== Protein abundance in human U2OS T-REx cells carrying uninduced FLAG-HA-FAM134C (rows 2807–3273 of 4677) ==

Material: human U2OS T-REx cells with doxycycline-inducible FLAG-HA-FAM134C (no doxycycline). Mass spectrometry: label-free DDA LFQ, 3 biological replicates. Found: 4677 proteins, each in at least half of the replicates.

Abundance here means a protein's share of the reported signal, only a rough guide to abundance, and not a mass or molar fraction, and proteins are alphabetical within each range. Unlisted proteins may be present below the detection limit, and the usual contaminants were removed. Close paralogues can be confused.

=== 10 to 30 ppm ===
ABAT; ACADS; ACYP1; ADAM10; ADAM9; ADGRE5; ADO; AGO2; AJUBA; AKT1S1; ALAD; ALDH5A1; ALG1; ANKHD1.
AP1S1; AP2S1; APBB1; AQR; ARAP1; ARFIP1; ARIH2; ARL1; ARL6IP5; ARPIN; ARRB2; ARVCF; ASAP1; ASCC1.
ASF1A/ASF1B; ASH2L; ATG16L1; ATG5; ATP6V1F; ATXN2; ATXN3; AURKA; BAD; BCAM; BCAP29; BCAR1; BCL2L1; BDH2.
BOLA3; BORCS7; C1orf198; CADM1; CALCOCO2; CARMIL2; CASP2; CASP3; CASP6; CCDC51; CD81; CDC27; CDC34; CDC42BPB.
CDC42EP1; CDC73; CDH2; CDK12; CDK2AP1/CDK2AP2; CENPF; CENPM; CEP290; CERS6; CGN; CHMP2B; CHMP4A; CHMP6; CHTF18.
CLCC1; CLIP2; CLPP; CMC2; CNOT3; CNPY3; COG1; COG7; COMMD6; COMMD7; COX20; CPSF2; CRELD2; CRIPT.
CSNK1D; CSTF2T; CTU2; CUL1; CUTC; CUX1; CYB5R1; DAG1; DBT; DCAF7; DCTN5; DDRGK1; DDX12P/DDX11/DDX11L8; DDX18.
DDX19B; DDX23; DGUOK; DHX40; DHX57; DNAH6; DNAJA3; DNAJB12; DNAJC1; DNAL1; DNPH1; EBP; EEFSEC; EIF1B.
ELMO2; ERGIC2; ERI1; EXOSC1; EXOSC7; EXOSC8; FADS1; FAM107B; FAM3C; FAM83D; FANCD2; FAR1; FKBP15; FKBP9.
FNBP1L; FNDC3A; FUNDC2; FYCO1; G3BP2; GABPA; GADD45GIP1; GCA; GCSH; GEMIN6; GGA1; GIPC2; GLB1; GNAS.
GNB4; GNPAT; GOSR2; GSTM3; GSTM4/GSTM1; GTF2A2; GTPBP1; GTPBP10; H1-1; HACD2; HCCS; HELLS; HIF1AN; HIGD2A.
HINT2; HIP1; HM13; HMGA1; HMGCL; HMOX1; HNRNPH3; HPF1; HSPA13; HTRA2; HTT; HYPK; IAH1; IBA57.
IFT27; IFT74; IGF2BP3; IK; IKBKG; INTS14; INTS7; IREB2; ITSN1; IWS1; JMJD1C; KANK2; KCTD5; L3HYPDH.
LAMTOR4; LCLAT1; LDB1; LDLR; LGALS3BP; LIMD2; LLPH; LNPK; LRCH3; LRRC42; LRSAM1; LSM14B; LSM8; LTV1.
LYAR; LYRM7; MAGED1; MAN2C1; MAP1A; MAP3K7; MAP3K9; MAP4K4; MAPRE2; MBOAT7; MCCC1; MECR; MED1; METTL13.
METTL14; METTL5; MIA3; MICAL2; MICOS10; MKLN1; MLST8; MMGT1; MOCS3; MON2; MRI1; MRM1; MRPL2; MRPL20.
MRPL23; MRPL30; MRPL55; MRPS21; MRPS33; MSI2; MSTO1; MT1E; MTA3/MTA1; MTDH; MTRR; MTX1; MYLK; MYO18A.
MYO5A; MZT2A/MZT2B; NAB2; NAF1; NAGA; NARS2; NBN; NCAM1; NCAPD3; NCOR1; NCSTN; NDUFA10; NDUFB4; NDUFS6.
NDUFV2; NECAP1; NEK9; NF2; NFKBIB; NFKBIE; NGLY1; NHERF2; NIPSNAP3A; NME3; NMI; NOP56; NOTCH2; NPTN.
NR2C2AP; NR3C1; NSUN5; NT5DC2; NUP188; NUP205; NXN; OPTN; ORC4; ORC6; OSTC; OTUD6B; PAF1; PAIP2.
PARP2; PARP4; PCM1; PCYOX1L; PEX16; PEX3; PGAM5; PIGK; PLBD2; PLEKHS1; PLK1; PNO1; POLD3; POLE.
POLR2D; POLR2M; POLR3A; POP1; PPIE; PPP1CC; PPP2CB; PPP6R1; PRKAB2; PRKCD; PRKD1; PRKRA; PRMT7; PROCR.
PRPF3; PRPF38A; PRPF38B; PRPF4; PRR11; PRRC2A; PSMG3; PTBP2; PUDP; PURA; QTRT2; RAB23; RAB32; RAB3B.
RAB5B; RAMAC; RAP2B; RBIS; RBM38/RBM24; RBMX/RBMXL1; RCC1; RCL1; RCN3; REEP4; RHOB; RIMOC1; RNASEH2B; RNASEH2C.
RPL26L1; RPP30; RPP40; RPUSD2; RRAGA/RRAGB; RRP15; RRP9; RSRC2; RUFY1; RUFY2; RXRA/RXRG; SCAMP1; SCRN2; SDHAF2.
SDHD; SEC24D; SEC61A1; SEL1L; SH3BP1; SHPK; SHTN1; SIRPA/SIRPB1; SKIC2; SLC12A4; SLC27A4; SLC2A3/SLC2A14; SLC35F6; SMAD4.
SMG9; SMNDC1; SNAPIN; SNF8; SNX18; SNX4; SORBS3; SPATA20; SPATS2L; SPECC1L; SPRYD7; SSNA1; SSR2; STAG2.
STAT5B/STAT5A; STAT6; STEAP3; STK26; STRIP1; STRN4; STX18; STX3; STX4; STXBP1; SUPT4H1; SURF2; SZRD1; TAB2.
TBC1D5; TBCC; TBK1; TBPL1; TCF25; TELO2; TEX264; TFB2M; TGFB1; TGFB2; TGOLN2; THADA; TIMM8A; TIMM9.
TMED4; TMEM126A; TMTC3; TMX3; TOE1; TOPAZ1; TOR1AIP2; TRA2B; TRADD; TRAF6; TRAFD1; TRAPPC11; TSEN15; TSTD1.
TTC3; TTC38; TUT1; TXNL4A; TXNRD2; UBE2G1; UBE2L6; UBE2Q1; UBE4A; UBFD1; UBL7; UBR7; UBXN7; UCHL5.
UFSP2; UNG; UQCC2; USP13; USP16; USP28; USP4; VAC14; VAMP7; VAV2; VCPIP1; VMP1; VPS18; VPS33B.
VPS37B; VPS51; VPS53; WAC; WASHC4; WDR26; WDR36; WDR4; WDR45; WDR45B; XRCC1; YIF1B; YIPF5; YTHDF3.
YY1/YY2; ZC2HC1A; ZC3H14; ZCCHC8; ZFR.